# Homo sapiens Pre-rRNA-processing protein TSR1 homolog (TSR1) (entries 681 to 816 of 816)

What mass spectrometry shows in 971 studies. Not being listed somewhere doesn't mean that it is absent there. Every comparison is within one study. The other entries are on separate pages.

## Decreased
day 1 vs day 0 of neuronal differentiation — H9 human embryonic stem cells differentiating into induced neurons by NGN2 induction — 1.9x (n=2)
day 2 vs day 0 of neuronal differentiation — H9 human embryonic stem cells differentiating into induced neurons by NGN2 induction — 2.4x (n=2)
day 4 vs day 0 of neuronal differentiation — H9 human embryonic stem cells differentiating into induced neurons by NGN2 induction — 2.1x (n=2)
day 6 vs day 0 of neuronal differentiation — H9 human embryonic stem cells differentiating into induced neurons by NGN2 induction — 2.2x (n=2); this study has 3 more such comparisons
9 days of differentiation vs undifferentiated iPSCs — human iPSC-derived NGN2-induced glial-free excitatory neurons (igNeurons) differentiated from iPSCs — 15x (n=3)
day 40 neurons vs undifferentiated iPSCs — human iPSC-derived NGN2-induced glial-free excitatory neurons (igNeurons) differentiated from iPSCs — 98x (n=3)
day 7 of neuronal induction vs undifferentiated iPSCs — human iPSC-derived cells carrying doxycycline-inducible NGN2, cultured feeder-free — 4.6x (n=3)
day 14 of neuronal induction vs undifferentiated iPSCs — human iPSC-derived cells carrying doxycycline-inducible NGN2, cultured feeder-free — 3.6x (n=3)
day 60 vs day 5 of maturation, wild type — human iPSC-derived cardiomyocytes — 5.5x (n=3)
day 60 vs day 5 of maturation, cTnC D65A mutant — human iPSC-derived cardiomyocytes — 2.3x (n=3)
iPSC-derived endothelial cells (day 21) vs undifferentiated iPSCs — human iPSC-derived endothelial cells vs human induced pluripotent stem cells — 2.7x (n=3)
day 17 of differentiation vs day 0 — human induced pluripotent stem cells differentiated into keratinocytes in culture — 3.3x (n=5)
day 7 of neuronal differentiation vs undifferentiated iPSCs — human KOLF2.1J iPSCs differentiated into neurons in culture — 3.8x (n=5)
day 10 of neuronal differentiation vs undifferentiated iPSCs — human KOLF2.1J iPSCs differentiated into neurons in culture — 5.8x (n=5)
day 14 of neuronal differentiation vs undifferentiated iPSCs — human KOLF2.1J iPSCs differentiated into neurons in culture — 7x (n=5)
day 21 of neuronal differentiation vs undifferentiated iPSCs — human KOLF2.1J iPSCs differentiated into neurons in culture — 8.6x (n=5)
day 28 of neuronal differentiation vs undifferentiated iPSCs — human KOLF2.1J iPSCs differentiated into neurons in culture — 11x (n=5)
day 1 vs day 0 of doxycycline-induced NGN3 differentiation — human NGN3-inducible iPSC-derived neurons (NGN3m line) differentiated in culture — 1.6x (n=3)
day 3 vs day 0 of doxycycline-induced NGN3 differentiation — human NGN3-inducible iPSC-derived neurons (NGN3m line) differentiated in culture — 2.2x (n=3)
day 5 vs day 0 of doxycycline-induced NGN3 differentiation — human NGN3-inducible iPSC-derived neurons (NGN3m line) differentiated in culture — 3.3x (n=3)
day 4 of differentiation vs day 0 iPSCs — human Ff-I01 iPSCs differentiated into hepatocyte-like cells in 2D culture — 1.9x (n=2)
day 7 of differentiation vs day 0 iPSCs — human Ff-I01 iPSCs differentiated into hepatocyte-like cells in 2D culture — 3.2x (n=3)
day 9 of differentiation vs day 0 iPSCs — human Ff-I01 iPSCs differentiated into hepatocyte-like cells in 2D culture — 2.8x (n=3)
day 11 of differentiation vs day 0 iPSCs — human Ff-I01 iPSCs differentiated into hepatocyte-like cells in 2D culture — 3x (n=3); this study has 3 more such comparisons
apical-out suspension culture vs Matrigel culture, both in differentiation medium for 6 days — human jejunal enteroids derived from adult stem cells — 7x (n=4)
PMA vs untreated, in SNORD127-inactivated cells — human K562 cells with SNORD127 gene inactivated — 1.7x (n=3)
PMA vs untreated, in SNORD98-inactivated cells — human K562 cells with SNORD98 gene inactivated — 1.9x (n=4)
PMA vs untreated, in SNORD91A-inactivated cells — human K562 cells with SNORD91A gene inactivated — 1.7x (n=4)
heat shock (1 h recovery) vs mock shock — NP-40-soluble proteins of human K562 cells — 1.3x (n=3)
heat shock (2 h recovery) vs mock shock — NP-40-soluble proteins of human K562 cells — 1.3x (n=3)
ATP6V1E1 knockdown vs non-targeting control — lysosomes isolated by Lyso-IP from human K562 CRISPRi cells (total lysosomal extract) — 1.5x (n=3)
differentiation day 1 (24 h) vs proliferating myoblasts (day -1) — immortalized human KM155C25 skeletal muscle satellite cells — 1.3x (n=3)
differentiation day 3 (72 h) vs proliferating myoblasts (day -1) — immortalized human KM155C25 skeletal muscle satellite cells — 1.4x (n=3)
differentiation day 4 (96 h) vs proliferating myoblasts (day -1) — immortalized human KM155C25 skeletal muscle satellite cells — 1.5x (n=3)
hepatocellular carcinoma vs intrahepatic cholangiocarcinoma on normal liver — fresh-frozen tumour tissue from patients with liver or bile duct cancers — 4.2x (n=6)
10 nM R1881 vs ethanol vehicle — human LNCaP cells grown in charcoal-stripped serum medium — 2.6x (n=3)
day 15 of differentiation vs day 0, wild type — human LUHMES cells differentiated towards neurons in culture — 6.4x (n=3)
co-culture with neural progenitor cells vs spheroids alone — human MCF-7 breast cancer cells FACS-sorted from 3D spheroids — 1.3x (n=4)
long-term estrogen-deprived (LTED) cells in their own estrogen-free medium vs parental cells in normal medium — human MCF7 breast cancer cells — 1.8x (n=3)
long-term estrogen deprivation vs parental regular medium — human MCF7 breast cancer cells — 1.8x (n=3)
palbociclib (7 days) vs DMSO, in serum-containing medium — human MDA-MB-231 breast cancer cells — 2.5x (n=2)
palbociclib (7 days) vs DMSO, serum-free medium for the last 24 h — human MDA-MB-231 breast cancer cells — 2.1x (n=3)
radioresistant vs parental (radiosensitive) — human MDA-MB-231 triple-negative breast cancer cells — 1.8x (n=3)
E14 (1 µM, 18 h) vs DMSO — human MM.1S multiple myeloma cells — 1.5x (n=4)
day 10 vs day 1 of differentiation, with IGF1 — primary human myotubes differentiated in culture from skeletal muscle myoblasts in serum-free medium — 1.8x (n=4)
neural progenitor cells vs pluripotent stem cells — neural progenitor cells differentiated from human induced pluripotent stem cells vs human induced pluripotent stem cells — 1.8x (n=6)
day 21 neural stem cells vs day 0 iPSCs — 3D neural stem cell spheroids derived from human SBAD2 iPSCs by neural induction vs human SBAD2 induced pluripotent stem cells — 2.6x (n=5)
RMC-7977 (168 h) vs DMSO — human PANC-1 pancreatic cancer cells — 1.9x (n=3)
day 3 vs day 0 of neuronal induction, 2D culture — human ReNcell neural stem cells differentiated into neurons — 1.9x (n=2)
day 8 vs day 0 of neuronal induction, 2D culture — human ReNcell neural stem cells differentiated into neurons — 2.1x (n=2)
day 18 vs day 0 of neuronal induction, 2D culture — human ReNcell neural stem cells differentiated into neurons — 2.1x (n=2)
retinoic acid (7 days) vs vehicle — human SH-SY5Y neuroblastoma cells — 1.9x (n=3)
differentiated vs undifferentiated, wild type — human SH-SY5Y neuroblastoma cells — 1.8x (n=3)
retinoic acid in 10% FBS for 6 days vs undifferentiated — human SH-SY5Y neuroblastoma cells — 1.8x (n=3)
retinoic acid then retinoic acid plus TPA in 10% FBS for 6 days vs undifferentiated — human SH-SY5Y neuroblastoma cells — 1.6x (n=3)
retinoic acid in 3% FBS for 6 days vs undifferentiated — human SH-SY5Y neuroblastoma cells — 1.8x (n=3)
retinoic acid then retinoic acid plus TPA in 3% FBS for 6 days vs undifferentiated — human SH-SY5Y neuroblastoma cells — 1.8x (n=3)
differentiation for 10 days vs undifferentiated, wild type — human SH-SY5Y neuroblastoma cells — 1.6x (n=3)
500 nM decitabine vs untreated — human SKOV3-IP1 ovarian cancer cells — 1.6x (n=3)
4 days vs 0 min of differentiation — human pluripotent stem cells differentiating into cerebral organoids — 1.4x (n=4)
8 days vs 0 min of differentiation — human pluripotent stem cells differentiating into cerebral organoids — 1.6x (n=4)
FB23-2 (8 µM, 24 h) vs DMSO — patient-derived SU-DIPGXIII diffuse midline glioma cells — 2.1x (n=3)
oxaliplatin vs untreated, both with scramble siRNA — human SW620 colorectal cancer cells — 5.7x (n=3)
oxaliplatin vs untreated, both with OGT knockdown — human SW620 colorectal cancer cells — 7.3x (n=3)
PMA-differentiated M0 macrophages vs undifferentiated THP-1 monocytes — PMA-differentiated human THP-1 macrophages vs human THP-1 cells — 2.5x (n=3)
2% DMSO vs N2B27 medium without DMSO — human naive pluripotent stem cells differentiated in 2D culture toward trophectoderm — 1.7x
TA shRNA knockdown vs wild type (10 days) — human WaGa Merkel cell carcinoma cells — 1.5x (n=3)
aging vs control — human WI-38 fibroblast cells — 2.2x

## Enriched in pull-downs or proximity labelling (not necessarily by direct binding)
FLAG-SPSB1 pull-down vs empty vector pull-down — anti-FLAG pull-downs from human 293FT cells — quantified only in SPSB1 bait (n=4)
HA-SARS-CoV ORF9b pull-down vs control pull-down — anti-HA pull-downs from human A549 cells expressing HA-tagged viral proteins — 6.6x (n=4)
NCAP-GFP-His pull-down vs GFP-His alone, both untreated — anti-His pull-downs from human A549 lung carcinoma cells transfected with GFP-His-tagged constructs — 2.2x (n=3)
Nsp1 pull-down vs control pull-down — affinity purifications from human cells expressing SARS-CoV-2 Nsp1 — 26x (n=3)
RPS3 pull-down vs control pull-down — pull-downs from cultured human cells — quantified only in RPS3 (n=3)
RPS3 pull-down vs control pull-down, both with PR20 treatment — pull-downs from cultured human cells — quantified only in RPS3 + PR20 (n=3)
AMANZI G RNA pull-down vs sense control RNA pull-down — RNA pull-downs from nuclear extract of human cultured cells — quantified only in AMANZI G (n=3)
45S rRNA FISH+ labeling vs control — streptavidin pull-downs of biotinylated proteins from fixed human cultured cells — 3.9x (n=3)
LNA phosphorothioate SSO pull-down vs beads alone — streptavidin bead pull-downs from lysates of differentiated human KM571 muscle cells — quantified only in LNA SSO (n=3)
2'MOE phosphorothioate SSO pull-down vs beads alone — streptavidin bead pull-downs from lysates of differentiated human KM571 muscle cells — quantified only in 2'MOE SSO (n=3)
tcDNA phosphorothioate SSO pull-down vs beads alone — streptavidin bead pull-downs from lysates of differentiated human KM571 muscle cells — quantified only in tcDNA SSO (n=3)
tcDNA TSB-T3 pull-down vs beads alone — streptavidin bead pull-downs from lysates of differentiated human KM571 muscle cells — quantified only in tcDNA TSB-T3 (n=3)
BirA*-ARGLU1 pull-down vs BirA* alone, both vehicle-treated — BioID streptavidin pull-downs of BirA*-ARGLU1 from human Flp-In T-REx 293 cells vs streptavidin pull-downs of BirA* control from human Flp-In T-REx 293 cells — 29x (n=2)
ADAR1 p150 wild-type bait vs GFP control bait, interferon treated — tagged-bait pull-downs from human Flp-In T-REx 293 cells — 7.8x (n=3)
RNase H digestion of 18S rRNA vs no RNase H — UV-crosslinked human HCT116 cells, RNA-crosslinked proteins released by targeted RNase H digestion — 2.6x (n=4)
DDX5 IP vs IgG IP, mock-infected — anti-DDX5 immunoprecipitates from human HCT116 cells — quantified only in Mock DDX5 (n=2)
DDX5 IP vs IgG IP, SINV-infected — anti-DDX5 immunoprecipitates from human HCT116 cells — quantified only in SINV DDX5 (n=3)
TSR1-GFP pull-down vs untagged control — anti-GFP pull-downs from human HCT116 cells — 9.3x (n=3)
ZCCHC4-GFP pull-down vs GFP alone — anti-GFP pull-downs from human HEK293 cells expressing ZCCHC4-GFP vs anti-GFP pull-downs from human HEK293 cells expressing GFP — 17x (n=6)
One-STrEP-LGP2 pull-down vs One-STrEP-Cherry pull-down — Strep-tag pull-downs from human HEK293 cells — quantified only in LGP2 bait (n=3)
MafB-transfected anti-MafB pull-down vs control pull-down — anti-MafB immunoprecipitates from human HEK-293 cells — quantified only in MafB (n=3)
wild-type FUBI-eS30-StHA pull-down vs HASt-GFP pull-down — StrepTactin pull-downs from human HEK293 Flp-In T-REx cells — quantified only in FUBI-eS30 WT (n=3)
G73,74A FUBI-eS30-StHA pull-down vs HASt-GFP pull-down — StrepTactin pull-downs from human HEK293 Flp-In T-REx cells — quantified only in G73,74A mutant (n=3)
G74V FUBI-eS30-StHA pull-down vs HASt-GFP pull-down — StrepTactin pull-downs from human HEK293 Flp-In T-REx cells — quantified only in G74V mutant (n=3)
RIPK2-miniTurbo pull-down vs GFP-miniTurbo, both DMSO — streptavidin pull-downs of miniTurbo proximity labelling in human Flp-In T-REx 293 cells — 2.1x (n=3)
eGFP-FAN1 pull-down vs parental cells without GFP-FAN1 — GFP-Trap pull-downs from nuclear-enriched extracts of human HEK293 Flp-In T-REx cells — quantified only in eGFP-FAN1 bait (n=4)
AMP-Rlig1 pull-down vs bead control, menadione-treated cells — pull-downs with recombinant AMP-Rlig1 from lysates of human HEK293 Rlig1-knockout cells vs pull-downs with beads alone from lysates of human HEK293 Rlig1-knockout cells — 4.1x (n=3)
anti-CCT3 IP vs mock IgG IP, cytoplasmic fraction — pull-downs from the cytoplasmic fraction of DSP-crosslinked human HEK293-F cells — quantified only in cytoplasm CCT3 (n=4)
anti-CCT3 IP vs mock IgG IP, nuclear fraction — pull-downs from the nuclear fraction of DSP-crosslinked human HEK293-F cells — quantified only in nucleus CCT3 (n=4)
ZBTB11-GFP pull-down vs GFP alone — anti-GFP chromatin pull-downs from human HEK293T cells with doxycycline-induced GFP-tagged protein — quantified only in ZBTB11-GFP (n=2)
CEP70 CC1-2 fragment pull-down vs RAF1 control pull-down — anti-FLAG pull-downs from human HEK293T cells transfected with N-terminal Strep-Flag-tagged constructs — 2.7x (n=6)
K1 anti-dsRNA antibody pull-down vs control, after RNase T1 treatment — anti-dsRNA antibody pull-downs from RNase T1-treated human HEK293T cell lysate — 6.8x (n=4)
HA-PRRC2B long pull-down vs HA-mCherry control — anti-HA pull-downs from human HEK293T cells transiently expressing HA-tagged proteins — 5.2x (n=4)
RPS18-9xFLAG pull-down vs parental HEK293T pull-down — anti-FLAG pull-downs from human HEK293T cells — 16x (n=4)
Flag-YTHDC1 pull-down vs empty vector pull-down — anti-FLAG pull-downs from human HEK293T cells — 5.3x (n=3)
GFP-WDFY2 pull-down vs GFP alone — GFP-Trap pull-downs from human hTERT-RPE1 cells stably expressing GFP-WDFY2 vs GFP-Trap pull-downs from human hTERT-RPE1 cells stably expressing GFP — 2.8x (n=3)
SpCas9-Flag pull-down vs empty-vector control pull-down — anti-FLAG pull-downs from human MDA-MB-231 cells — 4.9x (n=3)
FLAG-CT45 pull-down vs FLAG alone — anti-FLAG pull-downs from human OVCAR5 cells — 5.6x (n=3)
V5-CT45 pull-down vs V5 alone — anti-V5 pull-downs from human OVCAR5 ovarian cancer cells — quantified only in OVCAR5 V5-CT45 (n=3)
TurboID-TRIM52 pull-down vs TurboID-EGFP pull-down, both untreated — streptavidin pull-downs of biotinylated proteins from human RKO cells expressing TurboID-TRIM52 vs streptavidin pull-downs of biotinylated proteins from human RKO cells expressing TurboID-EGFP — 2.8x (n=3)
TurboID-TRIM52 pull-down vs TurboID-EGFP pull-down, both with epoxomicin — streptavidin pull-downs of biotinylated proteins from human RKO cells expressing TurboID-TRIM52 vs streptavidin pull-downs of biotinylated proteins from human RKO cells expressing TurboID-EGFP — 3.1x (n=3)
TurboID-TAp53β pull-down vs TurboID alone — streptavidin pull-downs from human U2OS Flp-In T-REx cells expressing TurboID fusions, induced with tetracycline for 24 h — 5.3x (n=3)
TurboID-Δ133p53α pull-down vs TurboID alone — streptavidin pull-downs from human U2OS Flp-In T-REx cells expressing TurboID fusions, induced with tetracycline for 24 h — 3x (n=3)
TurboID-Δ40p53α pull-down vs TurboID alone — streptavidin pull-downs from human U2OS Flp-In T-REx cells expressing TurboID fusions, induced with tetracycline for 24 h — 15x (n=3)
ARID1A antibody pull-down vs IgG control — anti-ARID1A co-immunoprecipitations from human UROtsa urothelial cells — 4.3x (n=3)

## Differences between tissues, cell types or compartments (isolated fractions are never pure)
embryonal carcinoma cells vs foreskin fibroblasts — Homo sapiens — 8.3x higher (n=3)
late vs early endosomes, infected without amphotericin B — Homo sapiens A549 cells — 1.7x lower (n=3)
nucleus vs cytosol, resting cells — Homo sapiens CD4+ T cells — 1.8x higher (n=3)
nucleus vs cytoplasm in mock-infected cells — Homo sapiens cultured cells — 1.6x lower (n=4)
fibroblasts vs iPSCs — Homo sapiens — 1.5x lower (n=3)
foreskin fibroblasts vs H9 embryonic stem cells — Homo sapiens — 1.5x lower (n=3)
foreskin fibroblasts vs HS980 embryonic stem cells — Homo sapiens — 1.4x lower (n=3)
microsomes vs cell lysate — human HEK293T cells expressing cleavable epitope-tagged SEC61b — 1.6x higher (n=3)
Huh-7 Lunet hepatoma cells vs HEK293 cells — Homo sapiens — 2.9x lower (n=4)
HUVECs vs iPSCs — Homo sapiens — 2.8x lower (n=3)
KURAMOCHI vs OVSAHO cells — Homo sapiens — 1.8x lower (n=6)
CD44-negative GLAST-negative oligodendrocyte-like cells vs CD44-positive GLAST-positive astrocyte-like cells — sorted cells of the IDH1-mutant astrocytoma-derived line LGG275 after growth factor withdrawal — 1.5x higher (n=3)
liver sinusoidal endothelial cells vs hepatocytes — Homo sapiens — 5.5x higher (n=3)
MCF-7 vs HEK293 cells — Homo sapiens — 3.2x lower (n=3)
MoVes vs small EVs — extracellular vesicles from human MDA-MB-231 breast cancer cells — 2.7x lower (n=3)
nucleus vs whole cell input — human neural stem cells — 1.6x lower (n=4)
nucleus vs cytosol — human neural stem cells — 1.6x lower (n=4)
hSYN1::dTomato+ neurons vs SOX2::EGFP+ progenitors at day 40 — Homo sapiens — 1.4x lower (n=3)
hSYN1::dTomato+ neurons vs SOX2::EGFP+ progenitors at day 60 — Homo sapiens — 1.5x lower (n=3)
hSYN1::dTomato+ neurons vs SOX2::EGFP+ progenitors at day 90 — Homo sapiens — 1.3x lower (n=3)
hSYN1::dTomato+ neurons vs SOX2::EGFP+ progenitors at day 120 — Homo sapiens — 1.3x lower (n=3)
RKO cells vs iPSCs — Homo sapiens — 1.3x higher (n=3)
extracellular vesicles vs whole cell lysate — Homo sapiens trophectoderm stem cells — 2.2x lower (n=6)